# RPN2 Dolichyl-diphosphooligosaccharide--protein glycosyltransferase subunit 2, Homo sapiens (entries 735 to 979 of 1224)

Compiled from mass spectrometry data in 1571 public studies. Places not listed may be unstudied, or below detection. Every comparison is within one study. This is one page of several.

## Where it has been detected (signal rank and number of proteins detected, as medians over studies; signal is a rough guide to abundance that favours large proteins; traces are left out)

- A-498 cells [#1000 of 5300 (2 studies, 750 to 1200)]
- thrombus [#580 of 1800 (2 studies, 230 to 920)]
- naive B cells [#790 of 3300 (2 studies, 770 to 800)]
- pancreatic ductal adenocarcinoma xenograft (Homo sapiens with Mus musculus) [#740 of 2800 (1 study)]
- JeKo-1 cells [#1000 of 5500 (1 study)]
- left atrium [#1000 of 5300 (1 study)]
- glomeruli [#890 of 4000 (2 studies, 760 to 1000)]
- hippocampal graft (Homo sapiens with Mus musculus) [#1200 of 7600 (1 study)]
- double-positive cells [#1100 of 5800 (1 study)]
- neural stem cell spheroids [#730 of 2600 (1 study)]
- high-grade glioma [#830 of 3500 (2 studies, 620 to 1000)]
- SW1990 cells [#1200 of 7000 (1 study)]
- prostate [#720 of 2500 (3 studies, 290 to 1800)]
- MOLT-4 cells [#1100 of 5600 (2 studies, 710 to 1400)]
- left ventricle myocardium [#750 of 2700 (2 studies, 370 to 1100)]
- iPSC-derived neuronal cells [#1300 of 7600 (1 study)]
- low-grade serous ovarian carcinoma cell lines [#1100 of 5500 (1 study)]
- OECM-1 cells [#1200 of 6700 (1 study)]
- stem cell-derived islets [#990 of 4700 (1 study)]
- urothelial cells [#1300 of 7500 (1 study)]
- ovarian clear cell carcinoma cells [#1100 of 6100 (1 study)]
- A549 cells (Homo sapiens with Severe acute respiratory syndrome coronavirus 2) [#930 of 4100 (4 studies, 240 to 1400)]
- neurons [#1100 of 5800 (1 study)]
- gastric tumor tissue [#570 of 1500 (1 study)]
- epiretinal membrane [#500 of 1200 (1 study)]
- kidney tubulointerstitium [#1200 of 6800 (1 study)]
- KMS-34 cells [#1000 of 4700 (1 study)]
- umbilical cord blood [#700 of 2200 (1 study)]
- SQ20B cells [#850 of 3200 (1 study)]
- terminal ileum [#590 of 1500 (1 study)]
- cartilage [#380 of 620 (1 study)]
- SW48 cells [#880 of 3400 (1 study)]
- KCNR cells [#1400 of 8700 (1 study)]
- NBL-S cells [#950 of 3900 (1 study)]
- iPSC-derived neural stem cells (Homo sapiens with Dengue virus) [#590 of 1500 (1 study)]
- Mast97 cells [#1400 of 8700 (1 study)]
- vestibular schwannoma [#360 of 530 (1 study)]
- HepaRG cells [#730 of 2200 (3 studies, 640 to 750)]
- AMO-1 cells [#980 of 3900 (2 studies, 170 to 1800)]
- Hs 578T cells [#1200 of 5600 (2 studies, 260 to 2100)]
- ReN-derived astrocytes [#760 of 2300 (1 study)]
- type 2 skeletal muscle fibers [#680 of 1900 (1 study)]
- heart left ventricle [#870 of 3100 (5 studies, 540 to 1600)]
- Purkinje cells [#920 of 3400 (1 study)]
- glomerulus [#680 of 1800 (4 studies, 280 to 1200)]
- prefrontal cortex [#1500 of 8500 (1 study)]
- cancer cell lines [#1300 of 6900 (2 studies, 750 to 1900)]
- SUIT-2 cells [#760 of 2300 (2 studies, 560 to 950)]
- TEX cells [#1300 of 6800 (1 study)]
- subcutaneous adipose tissue [#880 of 3100 (4 studies, 510 to 1700)]
- left ventricle [#1100 of 5000 (5 studies, 560 to 1900)]
- lung adenocarcinoma cells [#1300 of 7100 (2 studies, 710 to 2000)]
- iPSC-derived midbrain dopaminergic neurons [#1300 of 6800 (2 studies, 640 to 2000)]
- aortic smooth muscle cells [#1200 of 5300 (1 study)]
- induced regulatory T cells [#960 of 3500 (1 study)]
- imBMEP-A cells [#970 of 3500 (1 study)]
- lymphoma cell lines [#1600 of 9100 (1 study)]
- iPSC-derived neural stem cells [#640 of 1500 (1 study)]
- Hs 766T cells [#810 of 2400 (2 studies, 570 to 1100)]
- interventricular septum [#1200 of 5400 (1 study)]
- myocardium [#880 of 2800 (1 study)]
- OSU-CLL cells [#480 of 840 (1 study)]
- WM-266-4 cells [#830 of 2500 (1 study)]
- MAST109 cells [#1600 of 8700 (1 study)]
- epithelium overlying fibroblastic foci [#850 of 2500 (1 study)]
- air-liquid interface bronchial epithelial cultures (Homo sapiens with Rhinovirus C) [#750 of 1900 (1 study)]
- HK-2 cells [#1200 of 4600 (2 studies, 190 to 2100)]
- circulating osteoprogenitor cells [#920 of 2900 (1 study)]
- gastric tumor stroma [#680 of 1500 (1 study)]
- hematopoietic stem cells [#1000 of 3500 (1 study)]
- small airway [#900 of 2600 (1 study)]
- HCC38 cells [#550 of 960 (1 study)]
- intrahepatic cholangiocarcinoma cell lines [#920 of 2700 (1 study)]
- NLF cells [#1100 of 3600 (1 study)]
- anus [#930 of 2600 (1 study)]
- MUTZ-3 cells [#1200 of 4200 (1 study)]
- skeletal muscle organoids [#560 of 920 (1 study)]
- Flp-In 293 cells [#1600 of 7700 (1 study)]
- epidermis of skin equivalent [#1100 of 3700 (1 study)]
- intestine [#910 of 2400 (2 studies, 790 to 1000)]
- saliva (microbial community with Homo sapiens) [#640 of 1100 (1 study)]
- substantia nigra [#1400 of 5000 (2 studies, 1300 to 1400)]
- heart [#1000 of 2800 (5 studies, 520 to 1200)]
- HK-2 cells (Homo sapiens with Severe acute respiratory syndrome coronavirus 2) [#1300 of 4300 (1 study)]
- GSC456 glioblastoma stem cells [#1600 of 7000 (1 study)]
- skeletal muscle [#970 of 2400 (13 studies, middle half 710 to 1200)]
- tubulointerstitium [#710 of 1300 (1 study)]
- cerebellum [#1200 of 3700 (5 studies, 1100 to 1700)]
- dental pulp [#590 of 870 (1 study)]
- trigeminal ganglion [#970 of 2300 (1 study)]
- gastric tumor tissue immune cells [#820 of 1600 (1 study)]
- NCM460 cells [#740 of 1300 (1 study)]
- gingival crevicular fluid (Homo sapiens with microbial community) [#1000 of 2500 (1 study)]
- tear fluid [#1200 of 3100 (3 studies, 820 to 1500)]
- brainstem [#1300 of 4000 (1 study)]
- white matter [#1400 of 4700 (2 studies, 1400 to 1500)]
- inner annulus fibrosus [#660 of 970 (1 study)]
- blood [#1300 of 3400 (1 study)]
- premotor cortex [#1300 of 3700 (1 study)]
- stratum corneum [#1300 of 3500 (1 study)]
- left atrial appendage [#1000 of 2200 (1 study)]
- type 1 skeletal muscle fibers [#950 of 1900 (1 study)]
- CHME3 cells [#1300 of 3800 (1 study)]
- mural thrombus [#920 of 1700 (1 study)]
- VL-17A cells [#1700 of 6100 (1 study)]
- perirhinal cortex [#1600 of 4900 (1 study)]
- intervertebral disc [#840 of 1400 (1 study)]
- menstrual blood-derived mesenchymal stem cells [#820 of 1300 (1 study)]
- outer annulus fibrosus [#900 of 1500 (1 study)]
- embryoid bodies [#2000 of 7200 (1 study)]
- LNCaP-abl cells [#1000 of 1900 (1 study)]
- right atrium [#1700 of 5200 (2 studies, 1100 to 2300)]
- skeletal muscle fibers [#1100 of 2300 (4 studies, 890 to 1500)]
- semen [#1000 of 1800 (1 study)]
- A431/CCKBR cells [#1400 of 3500 (1 study)]
- CHP-212 cells [#1100 of 1900 (1 study)]
- entorhinal cortex [#1700 of 4800 (1 study)]
- urine [#1200 of 2300 (1 study)]
- MD55A3 cells [#2200 of 7700 (1 study)]
- luminal progenitor cells [#1900 of 5800 (1 study)]
- alveoli [#940 of 1400 (1 study)]
- CA1 region of hippocampus [#1800 of 5300 (1 study)]
- choroid plexus organoids [#2000 of 6300 (1 study)]
- olfactory bulb [#1400 of 3000 (2 studies, 950 to 1800)]
- cerebral cortex [#1900 of 5500 (5 studies, 900 to 2100)]
- HCT-15 cells [#2000 of 5900 (2 studies, 400 to 3600)]
- AC16 cells (Homo sapiens with Severe acute respiratory syndrome coronavirus 2) [#1700 of 4400 (1 study)]
- temporal lobe [#1700 of 3800 (1 study)]
- ocular surface [#1100 of 1600 (1 study)]
- oral squamous cell carcinoma [#1900 of 4600 (1 study)]
- SK-N-SH cells (Homo sapiens with Severe acute respiratory syndrome coronavirus 2) [#1900 of 4600 (1 study)]
- oral squamous cell carcinoma tissue [#1200 of 1700 (1 study)]
- medulla oblongata [#1500 of 2900 (1 study)]
- occipital cortex [#1800 of 3800 (1 study)]
- parietal cortex [#1800 of 3700 (1 study)]
- carotid artery [#1500 of 2200 (1 study)]
- hippocampus [#2200 of 5000 (2 studies, 1700 to 2800)]
- temporal cortex [#2200 of 4800 (2 studies, 1900 to 2500)]
- spleen [#1800 of 3200 (1 study)]
- H9 embryonic stem cells [#2300 of 4600 (1 study)]
- frontal cortex [#2100 of 3900 (4 studies, 1200 to 4600)]
- soleus muscle [#2300 of 4700 (2 studies, 1300 to 3400)]
- kidney tubules [#2500 of 5000 (1 study)]

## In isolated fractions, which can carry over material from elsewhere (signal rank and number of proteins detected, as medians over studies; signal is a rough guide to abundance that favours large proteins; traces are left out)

- lung adenocarcinoma cell lines, membranes [#3 of 2200 (1 study)]
- Caco-2 cells, membranes [#11 of 2600 (1 study)]
- HepG2 cells, mitochondria [#12 of 1700 (1 study)]
- NB-EBC1 cells, plasma membrane [#32 of 5000 (1 study)]
- HEK293T cells, SEC61b-positive ER membrane vesicles [#19 of 1700 (1 study)]
- rhabdomyosarcoma cells, membranes [#41 of 4500 (1 study)]
- SK-BR-3 cells, membranes [#31 of 2500 (1 study)]
- PNT2 cells, membranes [#36 of 3000 (1 study)]
- SK-N-BE(2)-C cells, plasma membrane [#48 of 4900 (1 study)]
- fibroblasts, mitochondria-enriched membranes [#38 of 3100 (1 study)]
- SHEP21N cells, membranes [#40 of 3200 (1 study)]
- myoblasts, membranes [#41 of 3000 (1 study)]
- IMR-5 cells, plasma membrane [#54 of 4500 (1 study)]
- HEK293T cells, REEP5-positive ER membrane vesicles [#49 of 3700 (1 study)]
- myeloma plasma cells, cell surface [#37 of 2000 (1 study)]
- NLF cells, plasma membrane [#57 of 4300 (1 study)]
- neuroblastoma xenograft, plasma membrane [#65 of 4300 (1 study)]
- SK-N-AS cells, plasma membrane [#66 of 4400 (1 study)]
- NGP cells, plasma membrane [#81 of 5500 (1 study)]
- SH-SY5Y cells, extracellular neuromelanin-like granules [#48 of 1900 (1 study)]
- MM.1S cells, cell surface [#60 of 2900 (1 study)]
- U2OS cells, mitochondria-enriched membranes [#71 of 3900 (1 study)]
- liver, microsomes [#72 of 3800 (1 study)]
- umbilical vein endothelial cells, mitochondria [#67 of 2900 (1 study)]
- Kelly cells, plasma membrane [#73 of 3400 (1 study)]
- Ewing sarcoma xenograft tumors, plasma membrane (Homo sapiens with Mus musculus) [#58 of 1800 (1 study)]
- NCI-H358 cells in decellularized lung scaffold, extracellular matrix extract (Homo sapiens with Rattus norvegicus) [#74 of 3000 (1 study)]
- K562 cells, mitochondria [#78 of 3100 (1 study)]
- myeloma cell lines, cell surface [#42 of 850 (1 study)]
- HCT116 cells, mitochondria [#76 of 2700 (1 study)]
- fibroblasts, mitochondria [#72 of 2300 (1 study)]
- PC-3 cells, membranes [#100 of 4600 (1 study)]
- HCT116 cells, membranes [#90 of 3100 (2 studies, 76 to 100)]
- retinal pigment epithelium, mitochondria-enriched fraction [#100 of 4100 (1 study)]
- pancreatic cancer cell lines, nucleus [#88 of 2800 (1 study)]
- dermal fibroblasts, extracellular matrix [#65 of 1400 (1 study)]
- trophectoderm stem cells, nanovesicles [#80 of 2100 (1 study)]
- SH-SY5Y cells, plasma membrane [#120 of 4600 (1 study)]
- virions (Human betaherpesvirus 5 with Homo sapiens) [#87 of 2300 (2 studies, 79 to 95)]
- RPMI 8226 cells, cell surface [#98 of 2900 (2 studies, 63 to 130)]
- AMO-1 cells, cell surface [#94 of 2600 (3 studies, 76 to 95)]
- HEK293F cells, microsomes [#110 of 3500 (1 study)]
- glioblastoma cells, mitochondria-associated membranes [#160 of 7500 (1 study)]
- U2OS cells, mitochondria [#88 of 2100 (1 study)]
- fetal cortex cerebroids, insoluble extracellular matrix fraction [#97 of 2500 (1 study)]
- metastatic melanoma tissue, extracellular vesicles [#170 of 6000 (1 study)]
- T47D cells, mitochondria [#99 of 2100 (1 study)]
- liver, low-speed pellet [#140 of 3600 (1 study)]
- MCF-12F cells, mitochondria [#100 of 2100 (1 study)]
- NBL-S cells, plasma membrane [#160 of 4800 (1 study)]
- HEK293T cells, lysosomes [#130 of 2700 (1 study)]
- IMR-90 cells, lysosomes [#93 of 1300 (1 study)]
- LAPC-4 cells, extracellular vesicles [#190 of 5600 (1 study)]
- MDS-L cells, nucleus [#130 of 2400 (1 study)]
- HEK293 cells, mitochondria [#150 of 3100 (6 studies, 77 to 350)]
- fibroblasts, organelles (Homo sapiens with Murine respirovirus) [#220 of 6700 (1 study)]
- fibroblasts, organelles [#220 of 6700 (1 study)]
- U2OS cells, mitochondrial membranes [#170 of 3600 (1 study)]
- CD138+ myeloma plasma cells, cell surface [#52 of 330 (1 study)]
- virions (Zaire ebolavirus with Homo sapiens) [#170 of 3300 (1 study)]
- IMR-90 cells, insoluble fraction [#250 of 7300 (1 study)]
- HUVEC, extracellular matrix deposit [#120 of 1700 (1 study)]
- BV-173 cells, cell surface [#150 of 2500 (1 study)]
- induced pluripotent stem cells, mitochondria-enriched membranes [#170 of 3300 (1 study)]
- skin, amyloid fibril extract [#130 of 1900 (1 study)]
- NCI-H358 tumoroids, extracellular matrix extract [#160 of 2500 (1 study)]
- HAP1 cells, mitochondria [#160 of 2700 (1 study)]
- RPE1 cells, chromatin [#220 of 4600 (1 study)]
- A549 cells, early endosomes (Homo sapiens with Influenza A virus) [#280 of 7400 (1 study)]
- glomerulus, cellular fraction [#150 of 2300 (1 study)]
- MRC-5 cells, membranes [#140 of 1800 (2 studies, 57 to 220)]
- B-ALL cell lines, cell surface [#91 of 750 (1 study)]
- adipocytes, extracellular vesicles [#100 of 920 (1 study)]
- adipocytes, mitochondria [#150 of 2000 (1 study)]
- kidney tubulointerstitium, cellular fraction [#150 of 2000 (1 study)]
- KBM-7 cells, chromatin [#200 of 3200 (1 study)]
- L363 cells, cell surface [#190 of 3000 (1 study)]
- HCT116 cells, nucleus [#200 of 3100 (4 studies, 56 to 280)]
- BEL-1 cells, cell surface [#180 of 2300 (1 study)]
- BEAS-2B cells, cytoplasm [#230 of 3800 (1 study)]
- umbilical vein endothelial cells, mitochondria (Homo sapiens with Acinetobacter baumannii) [#190 of 2600 (1 study)]
- engineered vascular tissue, soluble extract [#330 of 8100 (1 study)]
- pancreatic cancer cell lines, cell surface [#220 of 3600 (1 study)]
- engineered vascular tissue, ECM-enriched extract (guanidine) [#340 of 7800 (1 study)]
- THP-1 macrophages, lipid droplets [#150 of 1600 (1 study)]
- KOPN-8 cells, cell surface [#180 of 2100 (1 study)]
- HCT116 cells, cytoplasm [#200 of 2700 (1 study)]
- BEAS-2B cells, nucleus [#230 of 3600 (1 study)]
- cerebral cortex, microvessels [#300 of 6100 (1 study)]
- iPSC-derived cardiac fibroblast matrix, decellularized extracellular matrix [#300 of 5700 (1 study)]
- iPSC-derived cortical neurons, insoluble fraction [#230 of 3200 (1 study)]
- fetal cortex cerebroids, soluble ECM fraction [#210 of 2800 (1 study)]
- HEK293T cells, FUS droplets [#200 of 2400 (1 study)]
- kidney organoids, cellular fraction [#260 of 4100 (1 study)]
- K562 cells, mitochondria insoluble fraction [#210 of 2700 (1 study)]
- bone marrow, extracellular vesicles [#130 of 950 (1 study)]
- TOM-1 cells, cell surface [#200 of 2300 (1 study)]
- SUP-B15 cells, cell surface [#220 of 2300 (1 study)]
- gastric mucus, mucus [#140 of 970 (1 study)]
- A549 cells, late endosomes (Homo sapiens with Influenza A virus) [#390 of 7200 (1 study)]
- 16HBE14o- cells, microvesicles [#280 of 3800 (1 study)]
- ARPE-19 cells, late endosomes [#230 of 2400 (1 study)]